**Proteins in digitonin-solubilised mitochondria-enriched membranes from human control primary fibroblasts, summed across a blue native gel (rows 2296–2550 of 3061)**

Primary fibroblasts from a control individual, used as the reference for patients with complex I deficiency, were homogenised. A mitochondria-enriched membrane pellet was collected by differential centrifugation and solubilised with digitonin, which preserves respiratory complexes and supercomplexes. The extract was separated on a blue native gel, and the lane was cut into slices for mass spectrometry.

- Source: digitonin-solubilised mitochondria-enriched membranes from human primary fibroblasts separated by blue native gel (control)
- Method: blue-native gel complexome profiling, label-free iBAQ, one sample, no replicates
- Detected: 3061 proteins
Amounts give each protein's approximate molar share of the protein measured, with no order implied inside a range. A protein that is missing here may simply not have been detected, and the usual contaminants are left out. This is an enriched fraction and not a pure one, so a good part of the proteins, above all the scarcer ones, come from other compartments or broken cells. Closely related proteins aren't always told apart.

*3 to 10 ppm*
Angio-associated migratory cell protein (AAMP) [Q13685]: usual location: cell membrane and cytoplasm; ATP-binding cassette sub-family B member 6 (ABCB6) [Q9NP58]: usual location: cell membrane and mitochondrion; Acetyl-CoA acetyltransferase, cytosolic (ACAT2) [Q9BWD1]: usual location: cytoplasm and cytosol; Cytoplasmic aconitate hydratase (ACO1) [P21399]: usual location: cytoplasm and cytosol; Acyl-coenzyme A thioesterase 8 (ACOT8) [O14734]: usual location: peroxisome; Actin-related protein 10 (ACTR10) [Q9NZ32]: usual location: cytoplasm and cytoskeleton; Actin filament-associated protein 1 (AFAP1) [Q8N556]: usual location: cytoplasm and cytoskeleton; Mitochondrial inner membrane m-AAA protease component AFG3L2 (AFG3L2) [Q9Y4W6]: usual location: mitochondrion; Adenylate kinase isoenzyme 6 (AK6) [Q9Y3D8]: usual location: cytoplasm and nucleus; RAC-alpha serine/threonine-protein kinase (AKT1) [P31749]: usual location: cytoplasm and nucleus; Anthrax toxin receptor 1 (ANTXR1) [Q9H6X2]: usual location: cell membrane and cell projection; Anthrax toxin receptor 2 (ANTXR2) [P58335]: usual location: cell membrane and endoplasmic reticulum; AP-1 complex subunit sigma-2 (AP1S2) [P56377]: usual location: Golgi and cytoplasmic vesicle membrane; AP-3 complex subunit delta-1 (AP3D1) [O14617]: usual location: cytoplasm and Golgi.
Rho GTPase-activating protein 17 (ARHGAP17) [Q68EM7]: usual location: membrane and cytoplasm; Rho guanine nucleotide exchange factor 1 (ARHGEF1) [Q92888]: usual location: cytoplasm and membrane; ADP-ribosylation factor-like protein 2-binding protein (ARL2BP) [Q9Y2Y0]: usual location: cytoplasm and mitochondrion; Asparagine synthetase [glutamine-hydrolyzing] (ASNS) [P08243]; Autophagy-related protein 9A (ATG9A) [Q7Z3C6]: usual location: preautophagosomal structure membrane and cytoplasmic vesicle; ATR-interacting protein (ATRIP) [Q8WXE1]: usual location: nucleus; Lipid droplet-regulating VLDL assembly factor AUP1 (AUP1) [Q9Y679]: usual location: endoplasmic reticulum and lipid droplet; BAG family molecular chaperone regulator 2 (BAG2) [O95816]; BET1-like protein (BET1L) [Q9NYM9]: usual location: Golgi; BPI fold-containing family B member 1 (BPIFB1) [Q8TDL5]: usual location: secreted; Multifunctional protein CAD (CAD) [P27708]: usual location: cytoplasm and nucleus; Guided entry of tail-anchored proteins factor CAMLG (CAMLG) [P49069]: usual location: endoplasmic reticulum; Caspase-3 (CASP3) [P42574]: usual location: cytoplasm; Coiled-coil domain-containing protein 124 (CCDC124) [Q96CT7]: usual location: cytoplasm and cytoskeleton.
Coiled-coil domain-containing protein 50 (CCDC50) [Q8IVM0]: usual location: cytoplasm; Cell cycle progression protein 1 (CCPG1) [Q9ULG6]: usual location: cytoplasmic granule membrane; Complement decay-accelerating factor (CD55) [P08174]: usual location: cell membrane and secreted; CD82 antigen (CD82) [P27701]: usual location: cell membrane and cytoplasmic vesicle; CDP-diacylglycerol--inositol 3-phosphatidyltransferase (CDIPT) [O14735]: usual location: endoplasmic reticulum and cell membrane; Protein CDV3 homolog (CDV3) [Q9UKY7]: usual location: cytoplasm; Cocaine esterase (CES2) [O00748]: usual location: endoplasmic reticulum; Chitinase domain-containing protein 1 (CHID1) [Q9BWS9]: usual location: secreted and lysosome; Claudin domain-containing protein 1 (CLDND1) [D6RC11]; CAP-Gly domain-containing linker protein 1 (CLIP1) [P30622]: usual location: cytoplasm and cytoskeleton; Clathrin heavy chain 2 (CLTCL1) [P53675]: usual location: cytoplasmic vesicle membrane and membrane; CCR4-NOT transcription complex subunit 9 (CNOT9) [Q92600]: usual location: nucleus and cytoplasm; Conserved oligomeric Golgi complex subunit 5 (COG5) [Q9UP83]: usual location: cytoplasm and cytosol; Collagen alpha-1(V) chain (COL5A1) [P20908]: usual location: secreted and extracellular space.
Crk-like protein (CRKL) [P46109]; Tyrosine-protein kinase CSK (CSK) [P41240]: usual location: cytoplasm and cell membrane; Casein kinase II subunit alpha (CSNK2A1/CSNK2A3) [P68400]: usual location: nucleus; C-terminal-binding protein 1 (CTBP1) [Q13363]: usual location: cytoplasm and nucleus; Cullin-1 (CUL1) [Q13616]; Cullin-3 (CUL3) [Q13618]: usual location: nucleus and Golgi; Cytoplasmic FMR1-interacting protein 1 (CYFIP1) [Q7L576]: usual location: cytoplasm and perinuclear region; CYFIP-related Rac1 interactor B (CYRIB) [Q9NUQ9]: usual location: membrane and mitochondrion; Dephospho-CoA kinase domain-containing protein (DCAKD) [Q8WVC6]; Discoidin, CUB and LCCL domain-containing protein 2 (DCBLD2) [Q96PD2]: usual location: membrane; Dynactin subunit 4 (DCTN4) [Q9UJW0]: usual location: cytoplasm and cytoskeleton; D-dopachrome decarboxylase (DDT/DDTL) [P30046]: usual location: cytoplasm; Probable ATP-dependent RNA helicase DDX17 (DDX17) [Q92841]: usual location: nucleus and nucleolus; Probable ATP-dependent RNA helicase DDX6 (DDX6) [P26196]: usual location: cytoplasm and p-body.
DNA fragmentation factor subunit alpha (DFFA) [O00273]: usual location: cytoplasm; D-glutamate cyclase, mitochondrial (DGLUCY) [Q7Z3D6]: usual location: mitochondrion; Polyprenol dehydrogenase (DHRSX) [Q8N5I4]: usual location: lipid droplet and secreted; ATP-dependent RNA helicase DHX30 (DHX30) [Q7L2E3]: usual location: cytoplasm and mitochondrion; ATP-dependent RNA helicase A (DHX9) [Q08211]: usual location: nucleus and nucleoplasm; Dickkopf-related protein 3 (DKK3) [Q9UBP4]: usual location: secreted; ATP synthase subunit s, mitochondrial (DMAC2L) [Q99766]: usual location: mitochondrion; Scavenger receptor cysteine-rich domain-containing protein DMBT1 (DMBT1) [Q9UGM3]: usual location: secreted; DnaJ homolog subfamily B member 4 (DNAJB4) [Q9UDY4]: usual location: cytoplasm and cell membrane; Dynamin-1-like protein (DNM1L) [O00429]: usual location: cytoplasm and cytosol; Dipeptidyl peptidase 9 (DPP9) [Q86TI2]: usual location: cytoplasm and cytosol; Protein dpy-30 homolog (DPY30) [Q9C005]: usual location: nucleus and Golgi; Desmoplakin (DSP) [P15924]: usual location: cell junction and desmosome; Dual specificity protein phosphatase 3 (DUSP3) [P51452]: usual location: nucleus and cytoplasm.
Ethylmalonyl-CoA decarboxylase (ECHDC1) [Q9NTX5]: usual location: cytoplasm and cytosol; Proteasome adapter and scaffold protein ECM29 (ECPAS) [Q5VYK3]: usual location: endoplasmic reticulum and endosome; Evolutionarily conserved signaling intermediate in Toll pathway, mitochondrial (ECSIT) [Q9BQ95]: usual location: cytoplasm and nucleus; ER degradation-enhancing alpha-mannosidase-like protein 3 (EDEM3) [Q9BZQ6]: usual location: endoplasmic reticulum; EGF-like repeat and discoidin I-like domain-containing protein 3 (EDIL3) [O43854]: usual location: secreted; EGF-containing fibulin-like extracellular matrix protein 1 (EFEMP1) [Q12805]: usual location: secreted and extracellular space; Elongation factor-like GTPase 1 (EFL1) [Q7Z2Z2]; Ephrin type-A receptor 2 (EPHA2) [P29317]: usual location: cell membrane and cell projection; Epidermal growth factor receptor substrate 15 (EPS15) [P42566]: usual location: cytoplasm and cell membrane; Epidermal growth factor receptor kinase substrate 8 (EPS8) [Q12929]: usual location: cytoplasm and cell cortex; Ergosterol biosynthetic protein 28 homolog (ERG28) [Q9UKR5]: usual location: endoplasmic reticulum; Endoplasmic reticulum metallopeptidase 1 (ERMP1) [Q7Z2K6]: usual location: endoplasmic reticulum; Exonuclease 3'-5' domain-containing protein 2 (EXD2) [Q9NVH0]: usual location: mitochondrion and nucleus; Acyl-CoA 6-desaturase (FADS2) [O95864]: usual location: endoplasmic reticulum.
Fatty acid desaturase 3 (FADS3) [Q9Y5Q0]: usual location: endoplasmic reticulum; Oxaloacetate tautomerase FAHD2A, mitochondrial (FAHD2A) [Q96GK7]: usual location: mitochondrion; Protein FAM210A (FAM210A) [Q96ND0]: usual location: membrane and mitochondrion; Protein FAM234A (FAM234A) [Q9H0X4]: usual location: membrane; Prolyl endopeptidase FAP (FAP) [Q12884]: usual location: cell surface and cell membrane; Protocadherin Fat 1 (FAT1) [Q14517]: usual location: cell membrane and nucleus; Fasciculation and elongation protein zeta-2 (FEZ2) [Q9UHY8]; Four and a half LIM domains protein 3 (FHL3) [Q13643]: usual location: nucleus and cytoplasm; FK506-binding protein 15 (FKBP15) [Q5T1M5]: usual location: cytoplasm and cell projection; Formin-2 (FMN2) [Q9NZ56]: usual location: cytoplasm and cytoskeleton; Protein farnesyltransferase subunit beta (FNTB) [P49356]; Alpha-(1,6)-fucosyltransferase (FUT8) [Q9BYC5]: usual location: Golgi; N-acetylgalactosamine-6-sulfatase (GALNS) [P34059]: usual location: lysosome; Trifunctional purine biosynthetic protein adenosine-3 (GART) [P22102].
Growth arrest-specific protein 6 (GAS6) [Q14393]: usual location: secreted; Glutamine amidotransferase-like class 1 domain-containing protein 1 (GATD1) [Q8NB37]: usual location: secreted and early endosome; Glycine cleavage system H protein, mitochondrial (GCSH) [P23434]: usual location: mitochondrion; PDZ domain-containing protein GIPC1 (GIPC1) [O14908]: usual location: cytoplasm and membrane; GMP reductase 2 (GMPR2) [Q9P2T1]; GMP synthase [glutamine-hydrolyzing] (GMPS) [P49915]: usual location: cytoplasm and cytosol; Glucosamine-6-phosphate deaminase 2 (GNPDA2) [Q8TDQ7]: usual location: cytoplasm; Golgi phosphoprotein 3-like (GOLPH3L) [Q9H4A5]: usual location: Golgi; Glycerol-3-phosphate acyltransferase 4 (GPAT4) [Q86UL3]: usual location: endoplasmic reticulum; G-protein coupled receptor 176 (GPR176) [Q14439]: usual location: cell membrane; Alanine aminotransferase 2 (GPT2) [Q8TD30]; Beta-glucuronidase (GUSB) [P08236]: usual location: lysosome; Glucoside xylosyltransferase 1 (GXYLT1) [Q4G148]: usual location: membrane; Histidine--tRNA ligase, mitochondrial (HARS2) [P49590]: usual location: mitochondrion.
Beta-hexosaminidase subunit alpha (HEXA) [P06865]: usual location: lysosome; Huntingtin-interacting protein 1 (HIP1) [O00291]: usual location: cytoplasm and nucleus; Heterogeneous nuclear ribonucleoprotein D-like (HNRNPDL) [O14979]: usual location: nucleus and cytoplasm; Heterogeneous nuclear ribonucleoprotein H3 (HNRNPH3) [P31942]: usual location: nucleus; Insulin-degrading enzyme (IDE) [P14735]: usual location: cytoplasm and cytosol; Isopentenyl-diphosphate Delta-isomerase 1 (IDI1) [Q13907]: usual location: peroxisome; Gamma-interferon-inducible protein 16 (IFI16) [Q16666]: usual location: nucleus and cytoplasm; Inositol monophosphatase 1 (IMPA1) [P29218]: usual location: cytoplasm; Inosine-5'-monophosphate dehydrogenase 1 (IMPDH1) [P20839]: usual location: cytoplasm and nucleus; Importin-9 (IPO9) [Q96P70]: usual location: cytoplasm and nucleus; Immunoglobulin superfamily containing leucine-rich repeat protein (ISLR) [O14498]: usual location: secreted; Junctional adhesion molecule C (JAM3) [Q9BX67]: usual location: cell membrane and cell junction; Far upstream element-binding protein 2 (KHSRP) [Q92945]: usual location: nucleus and cytoplasm; Dyslexia-associated protein KIAA0319-like protein (KIAA0319L) [Q8IZA0]: usual location: cytoplasmic granule membrane and Golgi.
Uncharacterized protein KIAA0825 (KIAA0825) [Q8IV33]; Importin subunit alpha-5 (KPNA1) [P52294]: usual location: cytoplasm and nucleus; Importin subunit alpha-4 (KPNA3) [O00505]: usual location: cytoplasm and nucleus; Keratin, type I cytoskeletal 19 (KRT19) [P08727]; L-2-hydroxyglutarate dehydrogenase, mitochondrial (L2HGDH) [Q9H9P8]: usual location: mitochondrion; Protein LEG1 homolog (LEG1) [Q6P5S2]: usual location: secreted; LIM domain and actin-binding protein 1 (LIMA1) [Q9UHB6]: usual location: cytoplasm and cell junction; Lysosomal cobalamin transport escort protein LMBD1 (LMBRD1) [Q9NUN5]: usual location: endoplasmic reticulum and lysosome; LIM and cysteine-rich domains protein 1 (LMCD1) [Q9NZU5]: usual location: cytoplasm and nucleus; Leucine-rich repeat-containing protein 47 (LRRC47) [Q8N1G4]; Acyl-protein thioesterase 1 (LYPLA1) [O75608]: usual location: cytoplasm and cell membrane; Acyl-protein thioesterase 2 (LYPLA2) [O95372]: usual location: cytoplasm; Mannosyl-oligosaccharide 1,2-alpha-mannosidase IA (MAN1A1) [P33908]: usual location: Golgi; Endoplasmic reticulum mannosyl-oligosaccharide 1,2-alpha-mannosidase (MAN1B1) [Q9UKM7]: usual location: endoplasmic reticulum.
Lysosomal alpha-mannosidase (MAN2B1) [O00754]: usual location: lysosome; Mitogen-activated protein kinase 9 (MAPK9/MAPK10) [P45984]: usual location: cytoplasm and nucleus; Mesoderm-specific transcript homolog protein (MEST) [Q5EB52]: usual location: endoplasmic reticulum; 12S rRNA N(4)-cytidine methyltransferase METTL15 (METTL15) [A6NJ78]: usual location: mitochondrion; Molybdate-anion transporter (MFSD5) [Q6N075]: usual location: cell membrane; Alpha-1,3-mannosyl-glycoprotein 2-beta-N-acetylglucosaminyltransferase (MGAT1) [P26572]: usual location: Golgi and cytoplasm; Alpha-1,6-mannosyl-glycoprotein 2-beta-N-acetylglucosaminyltransferase (MGAT2) [Q10469]: usual location: Golgi; Mitochondrial genome maintenance exonuclease 1 (MGME1) [Q9BQP7]: usual location: mitochondrion; Uroporphyrinogen-III synthase (Mgu) [P10746]: usual location: cytoplasm and cytosol; 72 kDa type IV collagenase (MMP2) [P08253]: usual location: secreted and extracellular space; Myosin phosphatase Rho-interacting protein (MPRIP) [Q6WCQ1]: usual location: cytoplasm and cytoskeleton; Small ribosomal subunit protein uS5m (MRPS5) [P82675]: usual location: mitochondrion; Mitochondrial fission regulator 1-like (MTFR1L) [Q9H019]: usual location: mitochondrion; Translation initiation factor IF-2, mitochondrial (MTIF2) [P46199]: usual location: mitochondrion.
MYG1 exonuclease (MYG1) [Q9HB07]: usual location: nucleus and nucleoplasm; Alpha-N-acetylgalactosaminidase (NAGA) [P17050]: usual location: lysosome; Bifunctional heparan sulfate N-deacetylase/N-sulfotransferase 1 (NDST1) [P52848]: usual location: Golgi; NADH dehydrogenase [ubiquinone] 1 alpha subcomplex assembly factor 4 (NDUFAF4) [Q9P032]: usual location: mitochondrion and membrane; Merlin (NF2) [P35240]: usual location: cell projection and filopodium membrane; Deaminated glutathione amidase (NIT1) [Q86X76]: usual location: mitochondrion and cytoplasm; Neurogenic locus notch homolog protein 2 (NOTCH2) [Q04721]: usual location: cell membrane and nucleus; RNA cytosine C(5)-methyltransferase NSUN2 (NSUN2) [Q08J23]: usual location: nucleus and nucleolus; Cytosolic 5'-nucleotidase 3A (NT5C3A) [Q9H0P0]: usual location: cytoplasm and endoplasmic reticulum; N-terminal Xaa-Pro-Lys N-methyltransferase 1 (NTMT1) [Q9BV86]: usual location: nucleus; NudC domain-containing protein 1 (NUDCD1) [Q96RS6]: usual location: cytoplasm and nucleus; Oxidized purine nucleoside triphosphate hydrolase (NUDT1) [P36639]: usual location: cytoplasm and cytosol; Nuclear pore complex protein Nup155 (NUP155) [O75694]: usual location: nucleus and nuclear pore complex; Protein O-GlcNAcase (OGA) [O60502]: usual location: nucleus and cytoplasm.
Optineurin (OPTN) [Q96CV9]: usual location: cytoplasm and perinuclear region; Esterase OVCA2 (OVCA2) [Q8WZ82]; Transmembrane prolyl 4-hydroxylase (P4HTM) [Q9NXG6]: usual location: endoplasmic reticulum; Polyadenylate-binding protein 4 (PABPC4) [Q13310]: usual location: cytoplasm; Polyadenylate-binding protein-interacting protein 1 (PAIP1) [Q9H074]: usual location: cytoplasm; Serine/threonine-protein kinase PAK 2 (PAK2/PAK3) [Q13177]: usual location: cytoplasm and nucleus; 2',5'-phosphodiesterase 12 (PDE12) [Q6L8Q7]: usual location: mitochondrion; Peroxisome biogenesis factor 10 (PEX10) [O60683]: usual location: peroxisome; Peroxisomal biogenesis factor 3 (PEX3) [P56589]: usual location: peroxisome; Myelin proteolipid protein (PLP1) [P60201]: usual location: cell membrane and myelin membrane; Patatin-like phospholipase domain-containing protein 6 (PNPLA6) [Q8IY17]: usual location: endoplasmic reticulum; Peptidyl-prolyl cis-trans isomerase D (PPID) [Q08752]: usual location: cytoplasm and nucleus; Peptidyl-prolyl cis-trans isomerase F, mitochondrial (PPIF) [P30405]: usual location: mitochondrion; Protein phosphatase 1G (PPM1G) [O15355]: usual location: cytoplasm and membrane.
Phostensin (PPP1R18) [Q6NYC8]: usual location: cytoplasm and cytoskeleton; Serine/threonine-protein phosphatase 2A 56 kDa regulatory subunit epsilon isoform (PPP2R5E) [Q16537]: usual location: cytoplasm; Serine/threonine-protein phosphatase 4 catalytic subunit (PPP4C) [P60510]: usual location: cytoplasm and nucleus; Presenilin-1 (PSEN1) [P49768]: usual location: endoplasmic reticulum and Golgi; Proteasome inhibitor PI31 subunit (PSMF1) [Q92530]: usual location: cytoplasm and endoplasmic reticulum; Phosphatidylglycerophosphatase and protein-tyrosine phosphatase 1 (PTPMT1) [Q8WUK0]: usual location: mitochondrion; Peroxidasin homolog (PXDN) [Q92626]: usual location: secreted and extracellular space; Paxillin (PXN) [P49023]: usual location: cytoplasm and cytoskeleton; Sulfhydryl oxidase 2 (QSOX2) [Q6ZRP7]: usual location: membrane and secreted; Ras-related protein Rab-12 (RAB12) [Q6IQ22]: usual location: recycling endosome membrane and lysosome; Ras-related protein Rab-24 (RAB24) [Q969Q5]: usual location: cytoplasm and cytosol; Ras-related protein Rab-7L1 (RAB29) [O14966]: usual location: cell membrane and cytoplasm; Rab3 GTPase-activating protein catalytic subunit (RAB3GAP1) [Q15042]: usual location: cytoplasm and endoplasmic reticulum; Ras-related protein Rab-7b (RAB7B) [Q96AH8]: usual location: late endosome and lysosome.
Ankycorbin (RAI14) [Q9P0K7]: usual location: cytoplasm and cytoskeleton; Retinol dehydrogenase 14 (RDH14) [Q9HBH5]; Man(5)GlcNAc(2)-PP-dolichol translocation protein RFT1 (RFT1) [Q96AA3]: usual location: endoplasmic reticulum; Rho-related GTP-binding protein RhoB (RHOB) [P62745]: usual location: late endosome membrane and cell membrane; Chaperone Ric-8A (RIC8A) [Q9NPQ8]: usual location: cytoplasm and cell cortex; Rho family-interacting cell polarization regulator 1 (RIPOR1) [Q6ZS17]: usual location: cytoplasm and Golgi; Ras-related GTP-binding protein C (RRAGC/RRAGD) [Q9HB90]: usual location: cytoplasm and nucleus; Ribonucleoside-diphosphate reductase subunit M2 B (RRM2B) [Q7LG56]: usual location: cytoplasm and nucleus; Replication termination factor 2 (RTF2) [Q9BY42]: usual location: chromosome; Retinoid-inducible serine carboxypeptidase (SCPEP1) [Q9HB40]: usual location: secreted; Syndecan-2 (SDC2) [P34741]: usual location: membrane; Protein transport protein Sec24A (SEC24A) [O95486]: usual location: cytoplasmic vesicle and copii-coated vesicle membrane; Protein adenylyltransferase SelO, mitochondrial (SELENOO) [Q9BVL4]: usual location: mitochondrion; SH3 domain-binding protein 4 (SH3BP4) [Q9P0V3]: usual location: membrane and clathrin-coated pit.
NAD-dependent protein deacetylase sirtuin-3, mitochondrial (SIRT3) [Q9NTG7]: usual location: mitochondrion; NAD-dependent protein deacylase sirtuin-5, mitochondrial (SIRT5) [Q9NXA8]: usual location: mitochondrion and cytoplasm; Solute carrier family 15 member 4 (SLC15A4) [Q8N697]: usual location: lysosome and endosome membrane; Peroxisomal membrane protein PMP34 (SLC25A17) [O43808]: usual location: cytoplasm and peroxisome; Proton-coupled zinc antiporter SLC30A9, mitochondrial (SLC30A9) [Q6PML9]: usual location: mitochondrion and nucleus; Sodium-coupled neutral amino acid transporter 7 (SLC38A7) [Q9NVC3]: usual location: lysosome and cell projection; Sodium/calcium exchanger 1 (SLC8A1) [P32418]: usual location: cell membrane; SNARE-associated protein Snapin (SNAPIN) [O95295]: usual location: membrane and cytoplasm; Spartin (SPART) [Q8N0X7]: usual location: cytoplasm and midbody; Spermatogenesis-associated protein 20 (SPATA20) [Q8TB22]: usual location: secreted; Double-stranded RNA-binding protein Staufen homolog 1 (STAU1) [O95793]: usual location: cytoplasm and rough endoplasmic reticulum; Syntaxin-binding protein 6 (STXBP6) [Q8NFX7]: usual location: cytoplasm and membrane; TBC1 domain family member 24 (TBC1D24) [Q9ULP9]: usual location: cell membrane and cytoplasm; Transforming growth factor beta-1-induced transcript 1 protein (TGFB1I1) [O43294]: usual location: cell junction and focal adhesion.
Cytotoxic granule associated RNA binding protein TIA1 (TIA1) [P31483]: usual location: nucleus and cytoplasm; Fructose-2,6-bisphosphatase TIGAR (TIGAR) [Q9NQ88]: usual location: cytoplasm and nucleus; Tight junction-associated protein 1 (TJAP1) [Q5JTD0]: usual location: Golgi and cell junction; Triokinase/FMN cyclase (TKFC) [Q3LXA3]; Transmembrane protein 181 (TMEM181) [Q9P2C4]: usual location: membrane; Transmembrane protein 231 (TMEM231) [Q9H6L2]: usual location: cell projection and cilium membrane; Transmembrane protein 50A (TMEM50A) [O95807]: usual location: membrane; 182 kDa tankyrase-1-binding protein (TNKS1BP1) [Q9C0C2]: usual location: nucleus and cytoplasm; TOM1-like protein 2 (TOM1L2) [Q6ZVM7]; Mitochondrial import receptor subunit TOM34 (TOMM34) [Q15785]: usual location: cytoplasm and mitochondrion; TraB domain-containing protein (TRABD) [Q9H4I3]; Pachytene checkpoint protein 2 homolog (TRIP13) [Q15645]; Tubulin gamma-1 chain (TUBG1/TUBG2) [P23258]: usual location: cytoplasm and cytoskeleton; Alpha-taxilin (TXLNA) [P40222].
Splicing factor U2AF 65 kDa subunit (U2AF2) [P26368]: usual location: nucleus; Uveal autoantigen with coiled-coil domains and ankyrin repeats (UACA) [Q9BZF9]: usual location: nucleus and cytoplasm; NEDD8-activating enzyme E1 catalytic subunit (UBA3) [Q8TBC4]; Ubiquitin-like modifier-activating enzyme 6 (UBA6) [A0AVT1]; Ubiquitin-conjugating enzyme E2 G2 (UBE2G2) [P60604]: usual location: endoplasmic reticulum and lipid droplet; Ubiquitin-conjugating enzyme E2 J1 (UBE2J1) [Q9Y385]: usual location: endoplasmic reticulum; Ubiquitin-like domain-containing CTD phosphatase 1 (UBLCP1) [Q8WVY7]: usual location: nucleus; UDP-glucose:glycoprotein glucosyltransferase 2 (UGGT2) [Q9NYU1]: usual location: endoplasmic reticulum; Protein unc-119 homolog B (UNC119B) [A6NIH7]: usual location: cell projection and cilium; Protein unc-45 homolog A (UNC45A) [Q9H3U1]: usual location: cytoplasm and perinuclear region; Protein unc-93 homolog B1 (UNC93B1) [Q9H1C4]: usual location: endoplasmic reticulum and endosome; WASH complex subunit 2C (WASHC2C/WASHC2A) [Q9Y4E1]: usual location: early endosome membrane and cell membrane; Xaa-Pro aminopeptidase 1 (XPNPEP1) [Q9NQW7]: usual location: cytoplasm and cytosol; Xaa-Pro aminopeptidase 3 (XPNPEP3) [Q9NQH7]: usual location: mitochondrion and cytoplasm.
Exportin-T (XPOT) [O43592]: usual location: nucleus and cytoplasm; Xyloside xylosyltransferase 1 (XXYLT1) [Q8NBI6]: usual location: endoplasmic reticulum; Zinc finger CCCH-type antiviral protein 1 (ZC3HAV1) [Q7Z2W4]: usual location: cytoplasm and nucleus.